== pdlim1 PDZ and LIM domain 1 (elfin) in Danio rerio ==

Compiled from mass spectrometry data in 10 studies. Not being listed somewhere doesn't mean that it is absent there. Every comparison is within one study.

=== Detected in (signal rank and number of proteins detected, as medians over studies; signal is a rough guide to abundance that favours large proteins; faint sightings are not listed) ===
* PAC2 cells	rank 61 of 6400 (1 study)
* eye	rank 430 of 2700 (1 study)
* endothelial cells	rank 430 of 2000 (1 study)
* larval trunk	rank 890 of 5700 (1 study)
* heart	rank 440 of 1200 (1 study)
* ventricle	rank 1100 of 5000 (1 study)
* atrium	rank 1100 of 5300 (1 study)
* sperm	rank 1100 of 4700 (1 study)
* embryo	rank 640 of 1500 (1 study)
* larva	rank 1400 of 6000 (1 study)
* liver	rank 1800 of 5200 (1 study)